Title: Bos taurus CC2D1A protein (CC2D1A)

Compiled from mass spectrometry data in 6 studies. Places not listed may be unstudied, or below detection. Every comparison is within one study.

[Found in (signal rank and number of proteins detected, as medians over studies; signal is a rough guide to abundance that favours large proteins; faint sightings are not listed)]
arcuate nucleus | rank 900 of 4300 (1 study)
MDBK cells | rank 1400 of 3100 (1 study)
MDBK cells (Bos taurus with Caprine alphaherpesvirus 1) | rank 1400 of 3100 (1 study)
granulosa cells | rank 2200 of 4100 (1 study)
anterior pituitary | rank 2300 of 3800 (1 study)
myoblasts | rank 3100 of 4800 (1 study)
kidney | rank 3300 of 5200 (1 study)